# RELA proto-oncogene, NF-kB subunit (RELA) in Canis lupus

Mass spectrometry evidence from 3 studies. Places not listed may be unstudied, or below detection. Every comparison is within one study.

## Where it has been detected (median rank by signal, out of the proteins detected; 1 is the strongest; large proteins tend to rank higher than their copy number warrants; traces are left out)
- mammary tumor [rank 760 of 2000 (1 study)]
- endothelial colony-forming cells [rank 3100 of 7200 (1 study)]

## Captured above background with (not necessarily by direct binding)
- Pals1-APEX2-EGFP with H2O2 (0 min) vs no-peroxide control, in streptavidin pull-downs of APEX2 proximity-labelled proteins from MDCK-II cells: 4.7× (n=3)